# csn-3 COP9 signalosome complex subunit 3 in Caenorhabditis elegans

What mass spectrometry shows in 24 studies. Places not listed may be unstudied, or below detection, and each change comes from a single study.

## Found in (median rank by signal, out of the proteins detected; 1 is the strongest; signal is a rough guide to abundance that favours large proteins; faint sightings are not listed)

* embryo; rank 520 of 1900 (1 study)
* whole animal; rank 1300 of 5000 (3 studies, 1200 to 2000)
* whole organism; rank 1400 of 4100 (6 studies, 1300 to 2100)
* young adult; rank 1900 of 5200 (2 studies, 1400 to 2400)
* gonad; rank 1400 of 2700 (1 study)
* whole body; rank 2100 of 5200 (6 studies, 1000 to 2300)
* L4 larva; rank 2300 of 6000 (1 study)
* gravid adult; rank 1700 of 3400 (1 study)
* dauer larva; rank 1800 of 3100 (1 study)
* larva; rank 2300 of 3300 (1 study)

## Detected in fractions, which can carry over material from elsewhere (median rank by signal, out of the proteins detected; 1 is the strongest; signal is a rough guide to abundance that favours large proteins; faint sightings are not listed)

* whole animal, insoluble fraction; rank 990 of 3900 (1 study)
* L4 larva, mitochondria; rank 1800 of 5900 (1 study)

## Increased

* insoluble fraction of lysate from non-synchronized hsp-17 deletion Caenorhabditis elegans heated at 37 °C; added Sip1 vs no added chaperone: 4.2x (n=4)

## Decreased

* soluble fraction of lysate from non-synchronized hsp-17 deletion Caenorhabditis elegans heated at 37 °C; added Sip1 vs no added chaperone: 1.6x (n=4)
* whole adult C. elegans worms; daf-2(e1370) vs wild type, both at day 15 of adulthood: 1.9x (n=4)

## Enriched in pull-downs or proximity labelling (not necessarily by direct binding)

* GFP-Trap pull-downs from Caenorhabditis elegans; GCN-1 pull-down vs N2 control: quantified only in GCN-1 IP (n=3)

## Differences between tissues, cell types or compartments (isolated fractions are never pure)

* Caenorhabditis elegans; gonad vs intestine, tissue pooled from five worms: 2.9x higher (n=4)